Mycobacterium tuberculosis Glycogen phosphorylase (glgP)

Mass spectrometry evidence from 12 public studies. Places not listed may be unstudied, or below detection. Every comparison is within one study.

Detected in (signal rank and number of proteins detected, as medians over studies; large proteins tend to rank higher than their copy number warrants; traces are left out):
* cultured cells [rank 130 of 2000 (11 studies, middle half 78 to 270)]

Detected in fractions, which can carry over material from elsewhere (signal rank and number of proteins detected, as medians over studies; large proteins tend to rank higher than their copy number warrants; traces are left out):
* cultured cells, culture medium [rank 140 of 760 (2 studies, 120 to 160)]

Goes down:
* acid stress pH 4.5 vs pH 6.5 — culture filtrate of Mycobacterium tuberculosis clinical isolate S169 cultures — 3× (n=3)